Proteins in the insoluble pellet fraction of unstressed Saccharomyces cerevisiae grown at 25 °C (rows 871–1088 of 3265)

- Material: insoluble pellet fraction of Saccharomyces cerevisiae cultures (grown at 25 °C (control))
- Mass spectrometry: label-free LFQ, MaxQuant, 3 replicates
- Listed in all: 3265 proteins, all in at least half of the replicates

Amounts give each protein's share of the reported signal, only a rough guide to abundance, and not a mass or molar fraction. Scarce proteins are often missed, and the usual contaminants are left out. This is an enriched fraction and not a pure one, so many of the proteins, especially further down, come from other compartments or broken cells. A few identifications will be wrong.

Symbol,Protein id,Protein name,Amount (ppm),Known location
RPN9,Q04062,26S proteasome regulatory subunit RPN9,110,
SPB1,P25582,27S pre-rRNA (guanosine(2922)-2'-O)-methyltransferase,110,nucleus and nucleolus
RPN8,Q08723,26S proteasome regulatory subunit RPN8,110,
RLP24,Q07915,Ribosome biogenesis protein RLP24,110,cytoplasm and nucleus
RRP6,Q12149,Exosome complex exonuclease RRP6,110,nucleus and nucleolus
YSP2,Q06681,Membrane-anchored lipid-binding protein YSP2,110,mitochondrion and endoplasmic reticulum
RTN2,Q12443,Reticulon-like protein 2,110,endoplasmic reticulum
GCD6,P32501,Translation initiation factor eIF2B subunit epsilon,110,cytoplasm and cytosol
GUP1,P53154,Membrane-bound O-acyltransferase GUP1,110,cell membrane and endoplasmic reticulum
FMP52,P40008,"Protein FMP52, mitochondrial",110,mitochondrion
PUB1,P32588,Nuclear and cytoplasmic polyadenylated RNA-binding protein PUB1,110,cytoplasm and nucleus
REG1,Q00816,Resistance to glucose repression protein 1,110,nucleus
LOC1,P43586,60S ribosomal subunit assembly/export protein LOC1,110,nucleus and nucleolus
AIM9,P40053,"Altered inheritance of mitochondria protein 9, mitochondrial",110,mitochondrion
RRP8,P38961,25S rRNA (adenine(645)-N(1))-methyltransferase,110,nucleus and nucleolus
PMC1,P38929,Calcium-transporting ATPase 2,110,vacuole
ABP140,Q08641,tRNA(Thr) (cytosine(32)-N(3))-methyltransferase,110,cytoplasm and cytoskeleton
MON2,P48563,Protein MON2,110,Golgi
TSC13,Q99190,Very-long-chain enoyl-CoA reductase,110,endoplasmic reticulum
UTP7,P40055,U3 small nucleolar RNA-associated protein 7,110,nucleus and nucleolus
AAC1,P04710,"ADP,ATP carrier protein 1",110,mitochondrion
RIA1,P53893,Ribosome assembly protein 1,110,cytoplasm
CDC1,P40986,Cell division control protein 1,110,membrane
MKT1,P40850,Post-transcriptional regulator MKT1,110,cytoplasm and cytosol
ENP1,P38333,Essential nuclear protein 1,110,cytoplasm and nucleus
MCM4,P30665,DNA replication licensing factor MCM4,110,nucleus
SSO2,P39926,Protein SSO2,110,membrane
LSM12,P38828,Protein LSM12,110,cytoplasm and nucleus
TAF6,P53040,SAGA complex/transcription factor TFIID complex subunit TAF6,100,nucleus and cytoplasm
SNF12,P53628,Transcription regulatory protein SNF12,100,nucleus
MSK1,P32048,"Lysine--tRNA ligase, mitochondrial",100,mitochondrion
SEC72,P39742,Translocation protein SEC72,100,cytoplasm
PUF3,Q07807,mRNA-binding protein PUF3,100,mitochondrion and cytoplasm
ARC40,P38328,Actin-related protein 2/3 complex subunit 1,100,cytoplasm and cytoskeleton
SSL2,Q00578,General transcription and DNA repair factor IIH helicase/translocase subunit XPB/SSL2,100,nucleus
RPA34,P47006,DNA-directed RNA polymerase I subunit RPA34,100,nucleus and nucleolus
YKR018C,P36114,IML2-like protein YKR018C,100,cytoplasm and nucleus
LTE1,P07866,Guanine nucleotide exchange factor LTE1,100,cytoplasm and bud
PHO90,P39535,Low-affinity phosphate transporter PHO90,100,membrane
HOC1,P47124,Putative glycosyltransferase HOC1,100,Golgi
BPT1,P14772,Bile pigment transporter 1,100,vacuole
VOA1,P53262,V0 assembly protein 1,100,vacuole and endoplasmic reticulum
NAB3,P38996,Nuclear polyadenylated RNA-binding protein 3,100,nucleus and nucleoplasm
ANP1,P32629,Mannan polymerase II complex ANP1 subunit,100,endoplasmic reticulum and Golgi
CPR1,P14832,Peptidyl-prolyl cis-trans isomerase,100,cytoplasm and nucleus
CDC28,P00546,Cyclin-dependent kinase 1,100,
RET2,P43621,Coatomer subunit delta,100,cytoplasm and Golgi
MNN10,P50108,"Probable alpha-1,6-mannosyltransferase MNN10",100,endoplasmic reticulum and Golgi
CWH43,P25618,Protein CWH43,100,cell membrane and endoplasmic reticulum
CHS1,P08004,Chitin synthase 1,100,cell membrane
VPS45,P38932,Vacuolar protein sorting-associated protein 45,100,cytoplasm and vacuole
RQC2,Q12532,Ribosome quality control complex subunit 2,100,cytoplasm
POL1,P13382,DNA polymerase alpha catalytic subunit A,100,nucleus
ARO3,P14843,"Phospho-2-dehydro-3-deoxyheptonate aldolase, phenylalanine-inhibited",100,
YTA12,P40341,Mitochondrial inner membrane m-AAA protease component YTA12,100,mitochondrion
ADE13,Q05911,Adenylosuccinate lyase,100,
DNF2,Q12675,Phospholipid-transporting ATPase DNF2,99,cell membrane
YIM1,P28625,Protein YIM1,99,lipid droplet and mitochondrion
GLC3,P32775,"1,4-alpha-glucan-branching enzyme",99,cytoplasm
SPT15,P13393,TATA-box-binding protein,99,nucleus
NUP2,P32499,Nucleoporin NUP2,99,nucleus and nuclear pore complex
NAB2,P32505,Nuclear polyadenylated RNA-binding protein NAB2,99,nucleus and cytoplasm
MVD1,P32377,Diphosphomevalonate decarboxylase,98,
ADH3,P07246,"Alcohol dehydrogenase 3, mitochondrial",98,mitochondrion
CDC42,P19073,Cell division control protein 42,98,cell membrane
RSC9,Q03124,Chromatin structure-remodeling complex subunit RSC9,98,nucleus
MDM20,Q12387,N-terminal acetyltransferase B complex subunit MDM20,98,cytoplasm
TUB3,P09734,Tubulin alpha-3 chain,98,cytoplasm and cytoskeleton
AFG2,P32794,ATPase family gene 2 protein,98,cytoplasm
SHS1,Q07657,Seventh homolog of septin 1,98,membrane and bud neck
CHO1,P08456,CDP-diacylglycerol--serine O-phosphatidyltransferase,98,microsome membrane and endoplasmic reticulum
ALD3,P54114,Aldehyde dehydrogenase [NAD(P)+] 2,97,cytoplasm
RNA14,P25298,mRNA 3'-end-processing protein RNA14,97,nucleus and cytoplasm
CCR4,P31384,CCR4-Not complex 3'-5'-exoribonuclease subunit Ccr4,97,cytoplasm and nucleus
NHP6A,P11632,Non-histone chromosomal protein 6A,97,nucleus and chromosome
MGM101,P32787,Mitochondrial genome maintenance protein MGM101,97,mitochondrion
DIP2,Q12220,U3 small nucleolar RNA-associated protein 12,97,nucleus and nucleolus
CMD1,P06787,Calmodulin,97,cytoplasm and cytoskeleton
ARO2,P28777,Chorismate synthase ARO2,97,
YLH47,Q06493,"LETM1 domain-containing protein YLH47, mitochondrial",97,mitochondrion
YPR063C,Q12160,Uncharacterized protein YPR063C,97,endoplasmic reticulum
DBP6,P53734,ATP-dependent RNA helicase DBP6,97,nucleus and nucleolus
RGI1,P40043,Respiratory growth induced protein 1,96,cell membrane
HXT4,P32467,Low-affinity glucose transporter HXT4,96,cell membrane
YPT52,P36018,GTP-binding protein YPT52,96,cell membrane and endoplasmic reticulum
DSC3,Q12015,DSC E3 ubiquitin ligase complex subunit 3,96,endoplasmic reticulum
FAT1,P38225,Very long-chain fatty acid transport protein,96,lipid droplet and cell membrane
RFC3,P38629,Replication factor C subunit 3,96,nucleus
SFH5,P47008,Phosphatidylinositol transfer protein SFH5,96,cytoplasm and endoplasmic reticulum
IRE1,P32361,Serine/threonine-protein kinase/endoribonuclease IRE1,96,endoplasmic reticulum
HEM14,P40012,Protoporphyrinogen oxidase,96,mitochondrion
RPS0B,P46654,Small ribosomal subunit protein uS2B,96,cytoplasm
YMR099C,Q03161,Glucose-6-phosphate 1-epimerase,96,
ERG27,Q12452,3-keto-steroid reductase ERG27,95,endoplasmic reticulum and lipid droplet
GUK1,P15454,Guanylate kinase,95,
YPR148C,Q06523,Uncharacterized protein YPR148C,95,cytoplasm
CTR9,P89105,RNA polymerase-associated protein CTR9,95,nucleus and nucleoplasm
YGR266W,P53326,Uncharacterized protein YGR266W,95,
TRM732,Q03496,tRNA (32-2'-O)-methyltransferase regulator TRM732,95,cytoplasm
RPN5,Q12250,26S proteasome regulatory subunit RPN5,95,
YJL218W,P40892,Putative acetyltransferase YJL218W,94,
YNL134C,P53912,Uncharacterized protein YNL134C,94,
GLO3,P38682,ADP-ribosylation factor GTPase-activating protein GLO3,94,Golgi
YJU3,P28321,Monoglyceride lipase,94,lipid droplet and cytoplasm
SNF2,P22082,Transcription regulatory protein SNF2,94,nucleus
PCS60,P38137,Oxalate--CoA ligase,93,peroxisome
TED1,P40533,Protein TED1,93,endoplasmic reticulum
NUP84,P52891,Nucleoporin NUP84,93,nucleus and nuclear pore complex
AKL1,P38080,Serine/threonine-protein kinase AKL1,93,
REP2,P03872,Partitioning protein REP2,93,nucleus
RRB1,Q04225,Ribosome assembly protein RRB1,93,nucleus
YMR226C,Q05016,NADP-dependent 3-hydroxy acid dehydrogenase,93,cytoplasm and nucleus
RKR1,Q04781,E3 ubiquitin-protein ligase listerin,93,nucleus and cytoplasm
SEC66,P33754,Translocation protein SEC66,93,endoplasmic reticulum
DYS1,P38791,Deoxyhypusine synthase,93,
TSC10,P38342,3-ketodihydrosphingosine reductase TSC10,92,endoplasmic reticulum
NUT1,P53114,Mediator of RNA polymerase II transcription subunit 5,92,nucleus
HRR25,P29295,Casein kinase I homolog HRR25,92,cytoplasm and nucleus
GCV3,P39726,"Glycine cleavage system H protein, mitochondrial",92,mitochondrion
HRP1,Q99383,Nuclear polyadenylated RNA-binding protein 4,92,cytoplasm and nucleus
SED4,P25365,Putative guanine nucleotide-exchange factor SED4,92,endoplasmic reticulum and Golgi
TOM1,Q03280,E3 ubiquitin-protein ligase TOM1,92,nucleus and nucleolus
TY1B-JR2,P47100,Transposon Ty1-JR2 Gag-Pol polyprotein,92,cytoplasm and nucleus
YMR315W,Q04869,Uncharacterized protein YMR315W,91,
SEC28,P40509,Coatomer subunit epsilon,91,cytoplasm and Golgi
KTR4,P38131,Probable mannosyltransferase KTR4,91,membrane
GSY2,P27472,Glycogen [starch] synthase isoform 2,91,cytoplasm and cytosol
VIP1,Q06685,Inositol hexakisphosphate and diphosphoinositol-pentakisphosphate kinase,91,cytoplasm and cytoskeleton
PAP2,P53632,Poly(A) RNA polymerase protein 2,91,nucleus
NOP8,Q08287,60S ribosome subunit biogenesis protein NOP8,90,nucleus and nucleolus
BFR2,Q06631,Protein BFR2,90,nucleus and nucleolus
UTP18,P40362,U3 small nucleolar RNA-associated protein 18,90,nucleus and nucleolus
SRC1,Q03707,Inner nuclear membrane protein SRC1,90,nucleus
NUP60,P39705,Nucleoporin NUP60,90,nucleus and nuclear pore complex
LYS9,P38999,"Saccharopine dehydrogenase [NADP(+), L-glutamate-forming]",90,
MSH6,Q03834,DNA mismatch repair protein MSH6,90,nucleus
PRE2,P30656,Proteasome subunit beta type-5,90,cytoplasm and nucleus
PEX25,Q02969,Peroxisomal membrane protein PEX25,90,peroxisome
SCJ1,P25303,DnaJ-related protein SCJ1,89,endoplasmic reticulum
SFB2,P53953,SED5-binding protein 2,89,cytoplasm and Golgi
THR1,P17423,Homoserine kinase,89,
ISW1,P38144,ISWI chromatin-remodeling complex ATPase ISW1,89,nucleus
ATP17,Q06405,"ATP synthase subunit f, mitochondrial",89,mitochondrion
PFF1,P38244,Vacuolar membrane protease,89,vacuole
STV1,P37296,"V-type proton ATPase subunit a, Golgi isoform",89,endosome membrane and Golgi
NBR9,Q08954,Endonuclease NBR9,89,cytoplasm
UBP1,P25037,Ubiquitin carboxyl-terminal hydrolase 1,89,
FUM1,P08417,"Fumarate hydratase, mitochondrial",88,mitochondrion and cytoplasm
CCC1,P47818,Protein CCC1,88,Golgi and vacuole
DCS1,Q06151,m7GpppX diphosphatase,88,cytoplasm and perinuclear region
RTT10,Q08924,tRNA (34-2'-O)-methyltransferase regulator RTT10,88,cytoplasm and endosome
CKA2,P19454,Casein kinase II subunit alpha',88,
RFS1,P38234,Protein RFS1,87,cytoplasm and membrane raft
CIR1,P42940,Probable electron transfer flavoprotein subunit beta,87,mitochondrion
OSM1,P21375,Fumarate reductase 2,87,mitochondrion
SEN1,Q00416,Helicase SEN1,87,nucleus
BAP2,P38084,Leu/Val/Ile amino-acid permease,86,cell membrane
RPC19,P28000,DNA-directed RNA polymerases I and III subunit RPAC2,86,nucleus and nucleolus
EFM1,P38732,Protein-lysine N-methyltransferase EFM1,86,cytoplasm
MSH2,P25847,DNA mismatch repair protein MSH2,86,nucleus
BOS1,P25385,Protein transport protein BOS1,86,Golgi and endoplasmic reticulum
NHP2,P32495,H/ACA ribonucleoprotein complex subunit NHP2,86,nucleus and nucleolus
NUP159,P40477,Nucleoporin NUP159,85,nucleus and nuclear pore complex
FRD1,P32614,Fumarate reductase 1,85,cytoplasm
GET2,P40056,Golgi to ER traffic protein 2,85,endoplasmic reticulum and Golgi
ARD1,P07347,N-terminal acetyltransferase A complex catalytic subunit ARD1,85,cytoplasm
BGL2,P15703,"Glucan 1,3-beta-glucosidase",85,secreted and cell wall
MLC1,P53141,Myosin light chain 1,85,bud neck and bud tip
NUC1,P08466,Mitochondrial nuclease,85,mitochondrion
RPN11,P43588,Ubiquitin carboxyl-terminal hydrolase RPN11,85,
GCD2,P12754,Translation initiation factor eIF2B subunit delta,85,cytoplasm and cytosol
MYO4,P32492,Myosin-4,85,bud
SPN1,Q06505,Transcription factor SPN1,84,nucleus
ERG25,P53045,C-4 methylsterol oxidase ERG25,84,endoplasmic reticulum
THO1,P40040,Protein THO1,84,
PRO2,P54885,Gamma-glutamyl phosphate reductase,84,
RPF1,P38805,Ribosome production factor 1,84,nucleus and nucleolus
NFS1,P25374,"Cysteine desulfurase, mitochondrial",84,mitochondrion
STU2,P46675,Protein STU2,84,cytoplasm and cytoskeleton
GIP3,Q03016,GLC7-interacting protein 3,83,cytoplasm and endoplasmic reticulum
MOT1,P32333,TATA-binding protein-associated factor MOT1,83,mitochondrion and nucleus
AIM45,Q12480,"Probable electron transfer flavoprotein subunit alpha, mitochondrial",83,mitochondrion
NPL6,P32832,Chromatin structure-remodeling complex subunit RSC7,83,nucleus
COT1,P32798,Vacuolar zinc transporter COT1,82,vacuole
MRN1,Q08925,RNA-binding protein MRN1,82,cytoplasm
URB2,P47108,Nucleolar pre-ribosomal-associated protein 2,82,nucleus and nucleolus
GRH1,Q04410,GRASP65 homolog protein 1,82,cytoplasm and Golgi
LYS4,P49367,"Homoaconitase, mitochondrial",82,mitochondrion
HEL2,Q05580,E3 ubiquitin-protein ligase HEL2,82,cytoplasm
YGL140C,P53120,Uncharacterized membrane protein YGL140C,82,membrane
HGH1,P48362,Protein HGH1,82,
MDY2,Q12285,Ubiquitin-like protein MDY2,82,cytoplasm and cytosol
RQC1,Q05468,Ribosome quality control complex subunit 1,81,cytoplasm
MNS1,P32906,"Endoplasmic reticulum mannosyl-oligosaccharide 1,2-alpha-mannosidase",81,endoplasmic reticulum
CST26,P38226,2-acyl-1-lysophosphatidylinositol acyltransferase,81,lipid droplet
ARC18,Q05933,Actin-related protein 2/3 complex subunit 3,81,cytoplasm and cytoskeleton
UBP2,Q01476,Ubiquitin carboxyl-terminal hydrolase 2,81,
SSP120,P39931,Protein SSP120,81,
YPQ1,Q12010,Vacuolar lysine transporter YPQ1,81,vacuole
OST2,P46964,Dolichyl-diphosphooligosaccharide--protein glycosyltransferase subunit OST2,81,endoplasmic reticulum
MKC7,P53379,Aspartic proteinase MKC7,81,cell membrane
NUP116,Q02630,Nucleoporin NUP116/NSP116,80,nucleus and nuclear pore complex
ARP9,Q05123,Actin-like protein ARP9,80,nucleus
REP1,P03871,Partitioning protein REP1,80,nucleus
HSP42,Q12329,Heat shock protein 42,80,
RNQ1,P25367,[PIN+] prion protein RNQ1,80,cytoplasm and nucleus
COX15,P40086,Heme A synthase COX15,80,mitochondrion
NUP85,P46673,Nucleoporin NUP85,80,nucleus and nuclear pore complex
MSC6,Q08818,"Meiotic sister-chromatid recombination protein 6, mitochondrial",80,mitochondrion
LSB3,P43603,LAS seventeen-binding protein 3,79,cytoplasm
SYG1,P40528,Protein SYG1,79,cell membrane
BNI1,P41832,Protein BNI1,79,cell membrane and cell projection
YVH1,Q02256,Tyrosine-protein phosphatase YVH1,78,
YNK1,P36010,Nucleoside diphosphate kinase,78,cytoplasm and mitochondrion
LEC1,Q06839,PX domain-containing protein LEC1,78,endoplasmic reticulum and lipid droplet
VMA11,P32842,V-type proton ATPase subunit c',78,vacuole
MCX1,P38323,"ATP-dependent clpX-like chaperone, mitochondrial",77,mitochondrion
SUR7,P54003,Protein SUR7,77,cell membrane